== CL 18:1_20:3_18:1_20:3 ==

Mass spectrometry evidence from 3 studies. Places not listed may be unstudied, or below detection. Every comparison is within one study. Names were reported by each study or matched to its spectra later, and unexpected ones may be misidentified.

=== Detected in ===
• A549 cells (Homo sapiens) | 1 study
• LS174T cells (Homo sapiens) | 1 study
• testis (Mus musculus) | 1 study
• heart (Mus musculus) | 1 study

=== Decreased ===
• testis of 8-10 week old male C57BL/6J mice | Fads2 knockout vs wild type | 4.9× (n=3)